Title: Cullin-associated NEDD8-dissociated protein 2 (Cand2), Mus musculus

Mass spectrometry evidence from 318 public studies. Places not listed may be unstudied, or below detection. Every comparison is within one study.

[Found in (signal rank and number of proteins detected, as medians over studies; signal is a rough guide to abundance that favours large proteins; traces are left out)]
• rectus femoris muscle  #210 of 2700 (1 study)
• anterior presomitic mesoderm  #360 of 7500 (1 study)
• somites  #390 of 7500 (1 study)
• triceps brachii muscle  #220 of 2000 (1 study)
• B16 cells  #380 of 5600 (1 study)
• lens fiber cells  #250 of 2300 (1 study)
• posterior presomitic mesoderm  #470 of 7400 (1 study)
• ML-1 cells  #460 of 7000 (1 study)
• quadriceps muscle  #320 of 3100 (3 studies, 180 to 1200)
• cardiac outflow tract  #460 of 6200 (1 study)
• diaphragm  #460 of 6100 (1 study)
• muscle  #360 of 3500 (3 studies, 180 to 610)
• embryo head  #540 of 7400 (1 study)
• neocortex  #520 of 5100 (1 study)
• skeletal muscle  #420 of 3200 (16 studies, middle half 290 to 720)
• head  #580 of 5800 (1 study)
• left atrium  #560 of 5300 (2 studies, 530 to 600)
• B16-F10 cells  #670 of 7400 (1 study)
• extensor digitorum longus muscle  #490 of 3400 (2 studies, 410 to 570)
• NSC-34 cells  #680 of 6300 (1 study)
• right atrium  #640 of 5500 (2 studies, 620 to 650)
• gastrocnemius muscle  #540 of 3100 (6 studies, 430 to 690)
• left ventricle  #670 of 4700 (6 studies, 260 to 1200)
• tail tendon  #470 of 2300 (1 study)
• right ventricle  #680 of 4800 (4 studies, 530 to 1200)
• Neuro-2a cells  #840 of 7200 (2 studies, 130 to 1500)
• heart left ventricle  #510 of 2500 (8 studies, middle half 350 to 530)
• heart infarct border zone  #560 of 2900 (1 study)
• retinal progenitor cells  #740 of 4700 (1 study)
• heart  #660 of 3500 (34 studies, middle half 460 to 910)
• cortical astrocytes  #950 of 6500 (1 study)
• MH22a cells  #940 of 6300 (1 study)
• cardiomyocytes  #550 of 1800 (3 studies, 530 to 570)
• tibialis anterior muscle  #570 of 1900 (4 studies, 460 to 650)
• soleus muscle  #690 of 2700 (9 studies, middle half 400 to 730)
• flexor digitorum brevis muscle  #540 of 1700 (1 study)
• muscle-tendon junction  #870 of 3400 (1 study)
• granulosa cells  #870 of 3200 (1 study)
• blood progenitor cells  #1400 of 8300 (1 study)
• embryonic cerebral cortex  #1200 of 6200 (2 studies, 1100 to 1400)
• skeletal muscle fibers  #560 of 1200 (2 studies, 280 to 850)
• spermatocytes  #1400 of 7000 (1 study)
• muscle stem cells  #1300 of 5900 (2 studies, 540 to 2000)
• LLC cells  #1200 of 5500 (1 study)
• cancer-associated fibroblasts  #1300 of 5500 (1 study)
• GT1-7 cells  #1100 of 3700 (1 study)
• spermatogonia  #1400 of 5900 (2 studies, 1100 to 1600)
• dentate gyrus  #1200 of 4700 (1 study)
• neural progenitor cells  #930 of 2400 (3 studies, 610 to 1600)
• embryo  #1400 of 5400 (2 studies, 730 to 2100)
• neural stem cells  #1200 of 4000 (3 studies, 640 to 2300)
• primary myoblasts  #1400 of 5000 (2 studies, 1200 to 1500)
• muscle satellite cells  #1000 of 2700 (1 study)
• lung fibroblasts  #1700 of 7100 (1 study)
• skin fibroblasts  #1500 of 5400 (1 study)
• MII oocytes  #1600 of 5200 (2 studies, 1000 to 2100)
• back skin  #1300 of 3600 (1 study)
• cortical neurons (Mus musculus with West Nile virus)  #1500 of 4800 (1 study)
• blood plasma  #1100 of 2400 (1 study)
• tendon  #1400 of 3600 (1 study)
• thoracic aorta  #2100 of 7900 (1 study)
• dorsal root ganglion  #2400 of 8800 (2 studies, 1900 to 2900)
• T-cell blasts  #1700 of 4100 (1 study)
• embryonic fibroblasts  #2100 of 6400 (19 studies, middle half 1500 to 2700)
• activated CD4+ T cells  #1800 of 4800 (1 study)
• late 1-cell embryo  #1900 of 5200 (2 studies, 680 to 3100)
• lung tumor  #1900 of 5000 (2 studies, 1600 to 2100)
• gastruloids  #1900 of 5000 (1 study)
• thymus  #2400 of 7800 (3 studies, 1800 to 3600)
• fibroblasts  #2200 of 6400 (2 studies, 1300 to 3100)
• N9 microglia  #2200 of 6300 (1 study)
• spinal cord neural stem cells  #2100 of 5400 (1 study)
• testis  #2400 of 7200 (5 studies, 390 to 4600)
• C2C12 myotubes  #1700 of 3700 (4 studies, 1300 to 2300)
• forepaw  #1700 of 3500 (1 study)
• cortical cultures  #1500 of 2700 (2 studies, 740 to 2200)
• Th17 cells  #2200 of 6000 (1 study)
• calvarial osteoblasts  #2000 of 4800 (1 study)
• Th2 cells  #2500 of 7200 (2 studies, 2200 to 2800)
• Pfa1 embryonic fibroblasts  #1600 of 2800 (1 study)
• B cells  #2500 of 7000 (2 studies, 1900 to 3100)
• C2C12 cells  #2600 of 7200 (1 study)
• NIH-3T3 cells  #2300 of 5700 (5 studies, 1700 to 4200)
• kidney glomerulus  #2900 of 8800 (1 study)
• frontal cortex  #2000 of 4200 (1 study)
• nucleus pulposus  #2000 of 4300 (1 study)
• lymph node T cells  #2600 of 7000 (1 study)
• pancreatic epithelial cells  #2300 of 5400 (1 study)
• round spermatids  #2500 of 6100 (2 studies)
• cerebral cortex  #2600 of 6700 (4 studies, 1400 to 5500)
• cortical thymic epithelial cells  #1800 of 2900 (1 study)
• embryonic stem cells  #2300 of 5100 (22 studies, middle half 1800 to 3000)
• CGR8 cells  #2600 of 6000 (1 study)
• cortical cultures (Mus musculus with Human alphaherpesvirus 1)  #2100 of 4100 (1 study)
• cortex  #2800 of 6700 (1 study)
• AML cells  #2600 of 5600 (1 study)
• pancreatic islets  #3000 of 7200 (4 studies, 2300 to 3200)
• spinal cord stem cell cultures  #2500 of 4900 (1 study)
• activated B cells  #3300 of 7800 (2 studies, 3100 to 3400)
• colon (Mus musculus with Citrobacter rodentium)  #2600 of 4700 (1 study)
• mIMCD-3 cells  #2700 of 5100 (2 studies, 1900 to 3500)
• CD4+ T cells  #3100 of 6700 (4 studies, 2800 to 4600)
• bEnd.3 cells  #2800 of 5300 (2 studies, 2800 to 2900)
• ovary  #3200 of 6900 (2 studies, 3200 to 3300)
• striatum  #3600 of 8300 (2 studies, 1800 to 5300)
• cytotoxic T cells  #3300 of 6800 (3 studies, 3100 to 4500)
• cortical neurons  #3000 of 5500 (4 studies, 1300 to 3600)
• sciatic nerve  #3300 of 6700 (4 studies, 1900 to 4100)
• femur  #3200 of 6200 (1 study)
• lung  #3300 of 6600 (11 studies, middle half 2200 to 4900)
• lung adenocarcinoma cells  #3000 of 5500 (1 study)
• naive CD4+ T cells  #2800 of 4500 (1 study)
• Pfa1 cells  #2700 of 4100 (1 study)
• mini-oocytes  #3300 of 6000 (1 study)
• MIN6 cells  #3900 of 8300 (1 study)
• bone marrow pro/pre-B cells  #2800 of 4200 (1 study)
• spleen  #3500 of 6600 (5 studies, 2100 to 5600)
• pluripotent stem cells  #3600 of 7000 (1 study)
• hippocampal neurons  #3700 of 7300 (2 studies, 3200 to 4200)
• bone marrow-derived macrophages  #3900 of 8000 (2 studies, 3600 to 4200)
• preMegE bone marrow progenitors  #2900 of 4200 (1 study)
• retina  #3800 of 7300 (3 studies, 1900 to 4700)
• E0771 cells  #3400 of 6000 (1 study)
• brain endothelial cells  #3800 of 7200 (1 study)
• tenocytes  #3500 of 6200 (1 study)
• T cells  #3700 of 6800 (2 studies, 3600 to 3900)
• hippocampal graft (Homo sapiens with Mus musculus)  #4100 of 7600 (1 study)
• LM3 cells  #3600 of 5800 (1 study)
• calvaria  #3200 of 4600 (1 study)
• stomach  #4200 of 7700 (2 studies, 3900 to 4400)
• colon  #3300 of 4800 (3 studies, 1600 to 4700)
• bone marrow inflammatory monocytes  #3900 of 6700 (1 study)
• forearm bone  #3800 of 6400 (1 study)
• subcutaneous adipose tissue  #3800 of 6200 (2 studies, 1800 to 5800)
• brain  #4300 of 7300 (8 studies, middle half 2400 to 5100)
• bone marrow  #4400 of 7600 (2 studies, 3000 to 5800)
• kidney  #4200 of 6800 (5 studies, 1900 to 7000)
• pelvis  #4100 of 6100 (1 study)
• hippocampus  #4400 of 6800 (3 studies, 2700 to 4400)
• CD8+ T cells  #4400 of 6800 (5 studies, 1500 to 5200)
• microglia  #4600 of 7000 (3 studies, 3400 to 5100)
• hematopoietic progenitor cells  #4500 of 6600 (1 study)
• glomeruli  #5900 of 9700 (1 study)
• visceral adipose tissue  #5800 of 8700 (1 study)

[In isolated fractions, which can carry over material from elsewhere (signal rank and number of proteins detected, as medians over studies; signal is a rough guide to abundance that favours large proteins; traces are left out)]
• gastrocnemius muscle, soluble fraction  #130 of 4300 (1 study)
• skeletal muscle, cytosol  #150 of 1500 (1 study)
• heart, membranes  #320 of 4900 (1 study)
• heart left ventricle, soluble fraction  #320 of 3800 (1 study)
• skeletal muscle, myofibrillar fraction  #220 of 1100 (1 study)
• skeletal muscle, soluble fraction  #510 of 3100 (1 study)
• primary myoblasts, cytoplasm  #570 of 3800 (1 study)
• brain endothelial cells, extracellular vesicles  #800 of 4900 (1 study)
• T-cell blasts, T-cell immunological synaptosomes  #680 of 3300 (1 study)
• skeletal muscle, insoluble fraction  #510 of 1800 (1 study)
• neocortex, 80S ribosomes  #570 of 2200 (1 study)
• pancreas, soluble fraction  #920 of 4000 (1 study)
• epiblast stem cells, chromatin  #970 of 4000 (1 study)
• early differentiated embryonic stem cells, chromatin  #1100 of 4200 (1 study)
• embryonic stem cells, nucleus  #1200 of 4200 (1 study)
• bone marrow, cytoplasm  #1900 of 8000 (1 study)
• striatum, synaptosomes  #2000 of 7800 (1 study)

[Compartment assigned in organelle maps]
• cytosol (UniProt gives nucleus)  E14TG2a cells

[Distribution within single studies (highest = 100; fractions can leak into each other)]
• morula 100, 8-cell embryo 80, 4-cell embryo 78, late 1-cell embryo 69, down to MII oocytes 47
• skeletal muscle 100, heart 79, liver 38, bone marrow 27, down to gonadal adipose tissue 9
• dorsal root ganglion 100, sciatic nerve 43, paw skin 24
• fractions of neural stem cells: cytosol 100, whole 58, nucleus 8
• fractions of 4T1 cells: small extracellular vesicles 100, large extracellular vesicles 92, blebbisomes 50, 2800 g pellet 38, down to motile vesicles 9

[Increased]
• B cells purified from lymph nodes of adult C57BL/6 mice | anti-CD40 + IL-4 (40 h) vs naive | 2x (n=3)
• B cells purified from lymph nodes of adult C57BL/6 mice | anti-IgM + anti-CD40 + IL-4 (40 h) vs naive | 1.6x (n=3)
• B cells purified from lymph nodes of adult C57BL/6 mice | anti-IgM + IL-4 (40 h) vs naive | 1.8x (n=3)
• C2C12 mouse myoblast cell lysates | Igf2 GGCT motif deletion vs wild type | 1.8x
• mouse embryonic fibroblasts and early iPSC colonies during reprogramming with Yamanaka factors | day 3 vs day 0 of reprogramming, CYLD-deficient | 1.6x (n=3)
• mouse embryonic stem cells (E14TG2a) differentiated towards epiblast-like cells | 48 h of epiblast-like cell induction vs untreated | 1.6x (n=4)
• epiblast-like cells differentiated for 48 h from mouse J1 embryonic stem cells vs naive mouse J1 embryonic stem cells cultured in 2i/LIF | epiblast-like cells (48 h differentiation) vs naive embryonic stem cells, both wild type | 1.6x (n=3)
• mouse embryonic stem cell-derived gastruloids | 48 h vs 0 h | 1.6x (n=3)
• mouse embryonic stem cell-derived gastruloids | 72 h vs 0 h | 2.3x (n=3)
• mouse embryonic stem cell-derived gastruloids | 96 h vs 0 h | 1.5x (n=3)
• mouse embryonic stem cell-derived gastruloids | 120 h vs 0 h | 2x (n=3)
• livers of adult female mice after 24 h fasting | hepatocyte Tsc1 knockout with RagA GTP vs wild type | 1.5x (n=4)
• cytoplasmic fraction of livers from 3-month-old C57BL/6 mice | hepatocyte-specific Atg7 knockout vs control | 7.2x
• cytoplasmic fraction of livers from 3-month-old C57BL/6 mice | hepatocyte Atg7 knockout with p62 S351A vs control | 3.4x
• lungs of adult female Balb/c mice | 4T1 tumor-bearing sham-irradiated vs non-tumor-bearing control | 3.3x (n=4)
• mouse NIH-3T3 fibroblasts | valinomycin vs vehicle | quantified only in Valinomycin (n=3)
• oocytes isolated from mouse ovaries | postnatal day 15 vs day 10 | 3.5x (n=6)
• proximal colon of mice | treated vs untreated | 1.6x (n=8)
• in vitro polarised CD4+ T cells from spleen and lymph nodes of mice | HDAC1 knockout vs wild type, under classical Th2 polarisation | 1.9x (n=4)
• in vitro polarised CD4+ T cells from spleen and lymph nodes of mice | HDAC1 knockout vs wild type, under pathogenic Th2 polarisation | 1.9x (n=3)

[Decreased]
• primary B cells from mouse lymph nodes, activated in culture | rapamycin vs no rapamycin, both with anti-IgM + anti-CD40 + IL-4 | 3x (n=3)
• sorted CD45-intermediate B220-intermediate IgM-negative pro- and pre-B cell precursors from bone marrow of mice | leukemia with heterozygous mutant IL7R vs control pro/pre-B cells | 2x (n=3)
• brain of C57BL/6J mice | 4 weeks vs 1 week of age | 1.8x (n=9)
• C2C12 mouse myoblast cells | Zbed6 knockout vs wild type | 1.5x
• C2C12 mouse myotubes | sorafenib vs DMSO | 16x (n=3)
• mouse C3H10T1/2 cells | Acly shRNA knockdown vs control | 2x (n=3)
• mouse CD8 T cells activated and expanded in culture for 8 days | Dot1l knockout vs wild type | 2.4x (n=4)
• decellularized extracellular matrix of colon from mice | DSS colitis day 80 vs healthy | 3.5x (n=5)
• mouse EPP2 pancreatic cancer cells with doxycycline-induced Cas9 | Elp3 knockout vs control, both DMSO | 1.6x (n=5)
• mouse EPP2 pancreatic cancer cells with doxycycline-induced Cas9 | Ctu1 knockout vs control, both with 50 nM rapamycin | 1.7x (n=5)
• mouse EPP2 pancreatic cancer cells with doxycycline-induced Cas9 | Elp3 knockout vs control, both with 50 nM rapamycin | 2x (n=5)
• forepaws of mice | RDEB vs wild type, 10 weeks old | 2.9x (n=3)
• gastrocnemius muscle of adult male mice | COX10 knockout vs wild type | 2.7x (n=3)
• hearts of 26-day-old Bud23 fl/fl mice | Bud23 knockout (Mck-Cre) vs Cre-negative littermate control | 1.7x (n=3)
• heart tissue of mice | heterozygous Chchd10 mutant knock-in vs wild type | 1.6x (n=4)
• cytoplasmic fraction of livers from 3-month-old C57BL/6 mice | p62 T352A knock-in vs p62 wild type, both with hepatocyte Atg7 knockout | 4.7x
• neocortex lysate of CD-1 mice | E15.5 vs E14 | 2.6x (n=3)
• neocortex lysate of CD-1 mice | P0 vs E17 | 5.9x (n=3)
• polysome fraction from neocortex of CD-1 mice | E17 vs E15.5 | 4.1x (n=3)
• cultured neural progenitor cells from embryonic mouse telencephalon (Ap2m1 lox/lox CAG-Cre-ER) at day in vitro 3 | Ap2m1 knockout (tamoxifen) vs wild type (ethanol) | 3.9x (n=3)
• oocytes isolated from mouse ovaries | postnatal day 5 vs day 2 | 1.6x (n=6)
• back skin of adult mice | imiquimod with vehicle gel vs vehicle gel only | 1.6x (n=6)
• in vitro polarised CD4+ T cells from spleen and lymph nodes of mice | pathogenic Th2 (TSLP + anti-GITR) vs classical Th2 polarisation, in HDAC1 knockout cells | 1.4x (n=4)

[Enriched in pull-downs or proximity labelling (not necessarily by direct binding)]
• affinity pull-downs from cultured mouse cells | TUBA4A pull-down vs GFP alone | quantified only in TUBA4A bait (n=8)
• anti-AP-2α pull-downs from embryonic mouse telencephalon (cortex) lysates vs anti-IgG pull-downs from embryonic mouse telencephalon (cortex) lysates | AP-2α pull-down vs control IgG | quantified only in AP-2α pull-down (n=5)
• streptavidin pull-downs of APEX2-biotinylated proteins from the substantia nigra pars compacta of adult mice with Anxa1-Cre-targeted dopamine neurons | Anxa1-Cre APEX2 pull-down vs Cre-negative control, Lrrk2 G2019S vehicle | quantified only in G2019S vehicle (n=3)

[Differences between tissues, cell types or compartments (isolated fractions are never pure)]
• extracellular vesicles from mouse 4T1 breast cancer cells | MoVes vs small EVs | 6.7x lower (n=3)
• extracellular vesicles from mouse 4T1 breast cancer cells | MoVes vs large EVs | 8x lower (n=3)
• Mus musculus | dorsal spinal cord vs dorsal root ganglia | quantified only in DRG (n=6)
• FACS-sorted cells from mouse embryonic stem cell-derived gastruloids | BFP-positive vs reporter-negative cells | 1.7x lower (n=3)
• mouse neural stem cells | nucleus vs whole cell input | 7.1x lower (n=4)
• mouse neural stem cells | nucleus vs cytosol | 12x lower (n=4)
• heart tissue of mice | right atrium vs right ventricle | 1.6x lower (n=3)
• myosin-heavy-chain-immunolabeled, laser-microdissected skeletal muscle fibers from soleus and tibialis anterior of wild-type mice | type IIx vs type I fibers | 1.8x lower (n=13)
• Mus musculus T-cell blasts | TIS vs parental cell lysate | 6x higher (n=3)
• Mus musculus T-cell blasts | exosomes vs parental cell lysate | 1.8x higher (n=3)